Probable acyl-CoA dehydrogenase (PA14_54630) in Pseudomonas aeruginosa [A0A0H2Z795]

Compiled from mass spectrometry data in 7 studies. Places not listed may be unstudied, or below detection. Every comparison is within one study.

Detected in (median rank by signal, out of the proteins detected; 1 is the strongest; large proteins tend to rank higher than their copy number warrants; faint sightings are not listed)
  pellicle biofilm	#330 of 1800 (1 study)
  cultured cells	#950 of 2600 (6 studies, 550 to 1400)

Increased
  Pseudomonas aeruginosa PA14 liquid cultures | 6 h vs 1 h of growth | 2.3× (n=4)
  Pseudomonas aeruginosa PA14 liquid cultures | 10 h vs 1 h of growth | 2.5× (n=4)

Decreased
  Pseudomonas aeruginosa UCBPP-PA14 cells in MOPS minimal medium | nutrient-replete growth vs 48 h nitrogen starvation | 5.1× (n=4)
  Pseudomonas aeruginosa PA14 liquid cultures | 3 h vs 1 h of growth | 3.1× (n=4)